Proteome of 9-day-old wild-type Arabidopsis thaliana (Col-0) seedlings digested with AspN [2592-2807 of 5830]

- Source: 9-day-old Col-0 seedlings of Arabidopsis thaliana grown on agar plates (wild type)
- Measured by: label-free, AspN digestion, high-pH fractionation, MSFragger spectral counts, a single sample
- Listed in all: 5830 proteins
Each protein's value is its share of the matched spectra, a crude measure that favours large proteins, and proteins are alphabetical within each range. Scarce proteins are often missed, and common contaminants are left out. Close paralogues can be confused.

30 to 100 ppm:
- 4CL2 (4-coumarate--CoA ligase 2)
- ABCB21 (ABC transporter B family member 21)
- ABCB28 (ABC transporter B family member 28)
- ABCC1 (ABC transporter C family member 1)
- AGD3 (ADP-ribosylation factor GTPase-activating protein AGD3)
- AHA3 (ATPase 3, plasma membrane-type)
- AHASS2 (Acetolactate synthase small subunit 2, chloroplastic)
- AIH (Agmatine deiminase)
- ALY3 (Protein ALWAYS EARLY 3)
- ANU10 (ANGULATA 10)
- AP1M2 (AP-1 complex subunit mu-2)
- APA3 (Aspartic proteinase A3)
- ARC6 (Protein ACCUMULATION AND REPLICATION OF CHLOROPLASTS 6, chloroplastic)
- At1g07210 (Small ribosomal subunit protein bS18c)
- At1g11360 (UspA domain-containing protein)
- At1g12570 (At1g12570)
- At1g14940 (Bet v I/Major latex protein domain-containing protein)
- At1g21350 (At1g21350)
- At1g23280 (Protein MAK16 homolog)
- At1g29530 (At1g29530)
- At1g30910 (MOSC domain-containing protein)
- At1g43860 (At1g43860)
- At1g57770 (FAD/NAD(P)-binding oxidoreductase family protein)
- At1g60990 (Putative transferase At1g60990, chloroplastic)
- At1g66070 (Eukaryotic translation initiation factor 3 subunit J)
- At1g67320 (Probable DNA primase large subunit)
- At1g69460 (Transmembrane emp24 domain-containing protein p24delta10)
- At1g70100 (Neurofilament heavy protein)
- At1g74640 (Alpha/beta-Hydrolases superfamily protein)
- At2g03810 (Uncharacterized protein At2g03810)
- At2g26340 (Expressed protein)
- At2g26780 (ARM repeat superfamily protein)
- At2g27900 (AT2G27900 protein)
- At2g32850 (non-specific serine/threonine protein kinase)
- At2g44760 (Dihydroorotate dehydrogenase (DUF3598))
- At3g04010 (glucan endo-1,3-beta-D-glucosidase)
- At3g08943 (ARM repeat superfamily protein)
- At3g09100 (mRNA guanylyltransferase)
- At3g09890 ((thale cress) hypothetical protein)
- At3g14920 (Peptide N-acetyl-beta-D-glucosaminyl asparaginase amidase A N-terminal domain-containing protein)
- At3g15280 ((thale cress) hypothetical protein)
- At3g15810 (Protein LURP-one-related 12)
- At3g20790 (NAD(P)-binding Rossmann-fold superfamily protein)
- At3g24490 (Uncharacterized protein At3g24490)
- At3g44190 (FAD/NAD(P)-binding oxidoreductase family protein)
- At3g47610 ((thale cress) hypothetical protein)
- At3g49140 (Uncharacterized protein At3g49140)
- At3g51130 (PHAF1 protein At3g51130)
- At3g56720 (Pre-mRNA-splicing factor)
- At4g13730 (Ypt/Rab-GAP domain of gyp1p superfamily protein)
- At4g15790 (Uncharacterized protein)
- At4g16260 (Probable glucan endo-1,3-beta-glucosidase At4g16260)
- At4g20330 (Transcription initiation factor IIE subunit beta)
- At4g24175 (Uncharacterized protein)
- At4g24930 (Thylakoid lumenal 17.9 kDa protein, chloroplastic)
- At4g27020 (AT4g27020/F10M23_360)
- At4g30100 (P-loop containing nucleoside triphosphate hydrolases superfamily protein)
- At4g31790 (Probable diphthine methyl ester synthase)
- At4g36680 (Small ribosomal subunit protein mL103 (rPPR7))
- At4g38890 (tRNA-dihydrouridine(47) synthase [NAD(P)(+)]-like)
- At5g04440 ((thale cress) hypothetical protein)
- At5g06220 (Uncharacterized protein At5g06220)
- At5g07940 (Dentin sialophosphoprotein-like protein)
- At5g09770 (At5g09770)
- At5g10950 (Tudor/PWWP/MBT superfamily protein)
- At5g11500 (NFACT RNA-binding domain-containing protein)
- At5g19140 ((thale cress) hypothetical protein)
- At5g19485 (Translation initiation factor eIF2B subunit gamma)
- At5g26760 (Putative RNA polymerase II subunit B1 CTD phosphatase RPAP2 homolog)
- At5g27330 ((thale cress) hypothetical protein)
- At5g58510 (Rab3 GTPase-activating protein catalytic subunit)
- At5g62650 (Tic22-like family protein)
- At5g62840 (Phosphoglycerate mutase family protein)
- At5g63440 (UPF0235 protein At5g63440)
- ATAB2 (Protein TAB2 homolog, chloroplastic)
- ATEXO70D2 (exocyst subunit exo70 family protein D2)
- AUG6 (AUGMIN subunit 6)
- BAM3 (Beta-amylase 3, chloroplastic)
- BCAT5 (Branched-chain-amino-acid aminotransferase 5, chloroplastic)
- BGAL8 (Beta-galactosidase 8)
- BSK2 (Serine/threonine-protein kinase BSK2)
- BTAF1 (TATA-binding protein-associated factor BTAF1)
- CBL2 (Calcineurin B-like protein 2)
- CBSDUF1 (DUF21 domain-containing protein At4g14240)
- CDA1 (Cytidine deaminase 1)
- CHS (Chalcone synthase)
- CLPR2 (ATP-dependent Clp protease proteolytic subunit-related protein 2, chloroplastic)
- CMAL (Chloroplast MraW-Like)
- CORI3 (Cystine lyase CORI3)
- CP1 (Calcium-binding protein CP1)
- CSE (Caffeoylshikimate esterase)
- CYP706A1 (cytochrome P450, family 706, subfamily A, polypeptide 1)
- DCP5 (Protein decapping 5)
- DDR4 (DDT domain-containing protein DDR4)
- DEM2 (DEFECTIVE EMBRYO AND MERISTEMS 2)
- DJA4 (DNA J protein A4)
- DRP3A (Dynamin-related protein 3A)
- ECA3 (Calcium-transporting ATPase 3, endoplasmic reticulum-type)
- ELF5 (Protein EARLY FLOWERING 5)
- ENODL15 (Early nodulin-like protein 15)
- ENODL19 (Early nodulin-like protein 19)
- ENODL9 (Early nodulin-like protein 9)
- EREX (PX domain-containing protein EREX)
- ERF1-3 (Eukaryotic peptide chain release factor subunit 1-3)
- ESP4 (ENHANCED SILENCING PHENOTYPE 4)
- EULS3 (Ricin B-like lectin EULS3)
- EX1 (Protein EXECUTER 1, chloroplastic)
- EXO70A1 (Exocyst complex component EXO70A1)
- FATA (Oleoyl-acyl carrier protein thioesterase 1, chloroplastic)
- FKBP19 (Peptidyl-prolyl cis-trans isomerase FKBP19, chloroplastic)
- GAF1 (Protein GAMETOPHYTE DEFECTIVE 1)
- GATC (Glutamyl-tRNA(Gln) amidotransferase subunit C, chloroplastic/mitochondrial)
- GET3B (ATPase GET3B)
- GGP3 (Gamma-glutamyl peptidase 3)
- GHR1 (LRR receptor-like serine/threonine-protein kinase GHR1)
- GIP1 (GBF-interacting protein 1)
- GK-2 (Guanylate kinase 2)
- GRF8 (14-3-3-like protein G-BOX factor 14 kappa)
- GTE10 (Transcription factor GTE10)
- HCF243 (high chlorophyll fluorescence 243)
- HDA14 (Histone deacetylase 14, chloroplastic)
- HISN1B (ATP phosphoribosyltransferase 2, chloroplastic)
- HOL1 (Thiocyanate methyltransferase 1)
- HULK2 (Protein HUA2-LIKE 2)
- HXK2 (Hexokinase-2)
- ILP1 (Transcriptional repressor ILP1)
- KAS2 (3-oxoacyl-[acyl-carrier-protein] synthase II, chloroplastic)
- KEG (E3 ubiquitin-protein ligase KEG)
- KIN5D (Kinesin-like protein KIN-5D)
- LDOX (Leucoanthocyanidin dioxygenase)
- LGALDH (L-galactose dehydrogenase)
- LHCB4.3 (Chlorophyll a-b binding protein CP29.3, chloroplastic)
- LSM6B (Sm-like protein LSM36B)
- LYM2 (LysM domain-containing GPI-anchored protein 2)
- MCM3 (DNA replication licensing factor MCM3)
- MCTP6 (Multiple C2 domain and transmembrane region protein 6)
- MIRO1 (Mitochondrial Rho GTPase 1)
- MLLR1 (malectin-like domain (MLD)- and leucine-rich repeat (LRR)-containing protein 1)
- MNS3 (Mannosyl-oligosaccharide 1,2-alpha-mannosidase MNS3)
- MSI3 (WD-40 repeat-containing protein MSI3)
- MTERF4 (Transcription termination factor MTERF4, chloroplastic)
- MYOB3 (Myosin-binding protein 3)
- NAC050 (NAC domain containing protein 50)
- NADK2 (NAD kinase 2, chloroplastic)
- NEDD1 (Protein NEDD1)
- NET1D (Protein NETWORKED 1D)
- NIA1 (Nitrate reductase [NADH] 1)
- NIH (DExH-box ATP-dependent RNA helicase DExH2)
- NPF8.1 (Protein NRT1/ PTR FAMILY 8.1)
- NTMC2T6.1 (C2 domain-containing protein At1g53590)
- NUCL1 (Nucleolin 1)
- NUP1 (Nuclear pore complex protein NUP1)
- OBE4 (Protein OBERON 4)
- PAF1 (Proteasome subunit alpha type-1-A)
- PAO5 (Probable polyamine oxidase 5)
- PCO4 (Plant cysteine oxidase 4)
- PDE331 (PIGMENT DEFECTIVE 331)
- PDIL1-6 (Protein disulfide isomerase-like 1-6)
- PDIL2-2 (Protein disulfide-isomerase like 2-2)
- PGPP1 (Phosphatidylglycerophosphate phosphatase 1, chloroplastic/mitochondrial)
- PGRL1A (PGR5-like protein 1A, chloroplastic)
- PHB3 (Prohibitin-3, mitochondrial)
- PIFI (Protein POST-ILLUMINATION CHLOROPHYLL FLUORESCENCE INCREASE, chloroplastic)
- PIRL9 (Plant intracellular Ras-group-related LRR protein 9)
- PLC2 (Phosphoinositide phospholipase C 2)
- PLP3B (Thioredoxin domain-containing protein PLP3B)
- PME1 (Pectinesterase 1)
- PME61 (Probable pectinesterase/pectinesterase inhibitor 61)
- POLIB (DNA polymerase I B, chloroplastic/mitochondrial)
- PRF1 (Profilin-1)
- PTAC14 (Protein PLASTID TRANSCRIPTIONALLY ACTIVE 14)
- PVA42 (Vesicle-associated protein 4-2)
- RBSK (Ribokinase)
- RCF3 (RNA-binding KH domain-containing protein RCF3)
- RDM4 (RNA-directed DNA methylation 4)
- RFS2 (Probable galactinol--sucrose galactosyltransferase 2)
- RH35 (DEAD-box ATP-dependent RNA helicase 35)
- RH51 (DEAD-box ATP-dependent RNA helicase 51)
- RNU1 (U1 small nuclear ribonucleoprotein 70 kDa)
- RPS12C (Small ribosomal subunit protein eS12y)
- SAE2 (SUMO-activating enzyme subunit 2)
- SAT3 (Serine acetyltransferase 3, mitochondrial)
- SBT2.5 (Subtilisin-like protease SBT2.5)
- SCL30 (Serine/arginine-rich SC35-like splicing factor SCL30)
- SKL2 (Probable inactive shikimate kinase like 2, chloroplastic)
- SKS6 (SKU5-similar 6, SKU5 SIMILAR 6)
- SMT3 (24-methylenesterol C-methyltransferase 3)
- SR1IP1 (BTB/POZ domain-containing protein SR1IP1)
- SUS1 (Sucrose synthase 1)
- SWI3B (SWI/SNF complex subunit SWI3B)
- TAF4B (Transcription initiation factor TFIID subunit 4b)
- TAT (Tyrosine aminotransferase)
- TATB (Sec-independent protein translocase protein TATB, chloroplastic)
- TBL18 (Protein trichome birefringence-like 18)
- TGH (G patch domain-containing protein TGH)
- TIC22L (Protein TIC 22-like, chloroplastic)
- TOC120 (Translocase of chloroplast 120, chloroplastic)
- TOL5 (TOM1-like protein 5)
- TON1B (Protein TONNEAU 1b)
- TRM7b (tRNA methyltransferase 7b)
- TTM1 (Inorganic pyrophosphatase TTM1)
- TUA3 (tubulin alpha-3)
- U2AF65A (Splicing factor U2af large subunit A)
- UBC25 (Probable ubiquitin-conjugating enzyme E2 25)
- UBC30 (Ubiquitin-conjugating enzyme E2 30)
- UCH3 (Ubiquitin carboxyl-terminal hydrolase 3)
- UGE1 (Bifunctional UDP-glucose 4-epimerase and UDP-xylose 4-epimerase 1)
- UGT87A2 (UDP-glycosyltransferase 87A2)
- UGT89B1 (Flavonol 3-O-glucosyltransferase UGT89B1)
- ULP2B (Probable ubiquitin-like-specific protease 2B)
- URE (Urease)
- VDAC4 (Mitochondrial outer membrane protein porin 4)
- VPS2.3 (Vacuolar protein sorting-associated protein 2 homolog 3)
- WRKY1 (WRKY transcription factor 1)
- XTH6 (Probable xyloglucan endotransglucosylase/hydrolase protein 6)
- ZEU1 (Thymidylate kinase)